MGD1 (Probable monogalactosyldiacylglycerol synthase 1, chloroplastic), Oryza sativa

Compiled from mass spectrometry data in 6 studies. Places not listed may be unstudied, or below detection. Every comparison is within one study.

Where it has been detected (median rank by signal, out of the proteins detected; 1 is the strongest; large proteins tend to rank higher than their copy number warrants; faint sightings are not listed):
anther; no. 1100 of 1700 (1 study)
leaf; no. 3000 of 6800 (4 studies, 1700 to 4500)
shoot; no. 2600 of 4300 (1 study)
shoot (Oryza sativa with Rhizoctonia solani); no. 2600 of 4300 (1 study)
seed; no. 3200 of 6000 (1 study)